## Vitis vinifera VIT_10s0003g03870, Ornithine aminotransferase

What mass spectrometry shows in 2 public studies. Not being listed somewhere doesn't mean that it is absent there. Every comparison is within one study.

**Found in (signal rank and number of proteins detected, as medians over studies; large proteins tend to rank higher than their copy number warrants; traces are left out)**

berry skin | #550 of 1000 (1 study)
berry skin (Vitis vinifera with Vitis berlandieri with Vitis riparia) | #580 of 1000 (1 study)

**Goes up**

post-veraison vs pre-veraison [berry mesocarp of Niagara Rosada grapevine]: 2.1-fold (n=3)
post-veraison vs veraison [berry mesocarp of Niagara Rosada grapevine]: 1.6-fold (n=3)